# Macaca mulatta TPI1 (Triosephosphate isomerase)

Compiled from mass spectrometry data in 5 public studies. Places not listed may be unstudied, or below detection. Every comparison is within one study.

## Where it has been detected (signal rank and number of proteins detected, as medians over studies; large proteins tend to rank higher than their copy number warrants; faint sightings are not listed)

- ovary — no. 28 of 4400 (1 study)
- hypothalamus — no. 33 of 6100 (1 study)
- adrenal gland — no. 37 of 7100 (1 study)
- spleen — no. 37 of 6400 (1 study)
- frontal pole — no. 36 of 6000 (1 study)
- skeletal muscle — no. 21 of 2000 (1 study)
- pituitary gland — no. 49 of 7200 (1 study)
- fallopian tube — no. 46 of 6400 (1 study)
- duodenum — no. 45 of 5900 (1 study)
- uterus — no. 42 of 4800 (1 study)
- ileocecum — no. 50 of 5300 (1 study)
- thyroid gland — no. 55 of 5000 (1 study)
- hippocampus — no. 61 of 5800 (1 study)
- lung — no. 64 of 6200 (1 study)
- superior temporal gyrus — no. 69 of 6000 (1 study)
- skin of back — no. 67 of 5300 (1 study)
- dorsolateral prefrontal cortex — no. 31 of 1100 (1 study)
- facial skin — no. 57 of 3400 (1 study)
- cecum — no. 81 of 6500 (1 study)
- supramarginal gyrus — no. 79 of 6200 (1 study)
- thymus — no. 89 of 6800 (1 study)
- primary visual cortex — no. 39 of 1200 (1 study)
- entorhinal cortex — no. 40 of 1300 (1 study)
- kidney — no. 110 of 5900 (1 study)
- liver — no. 100 of 4900 (1 study)
- carotid artery — no. 100 of 4500 (1 study)
- heart — no. 90 of 3300 (1 study)
- aortic arch — no. 110 of 4800 (1 study)
- stomach — no. 140 of 6600 (1 study)
- pancreas — no. 130 of 5300 (1 study)
- femoral artery — no. 120 of 3500 (1 study)
- femoral vein — no. 140 of 3300 (1 study)
- seminal plasma — no. 160 of 1600 (1 study)

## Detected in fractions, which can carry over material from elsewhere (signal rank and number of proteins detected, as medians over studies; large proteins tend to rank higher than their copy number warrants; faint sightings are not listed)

- prefrontal cortex, heat-stable fraction — no. 30 of 1200 (1 study)
- amniotic fluid, depleted of abundant proteins — no. 350 of 1300 (1 study)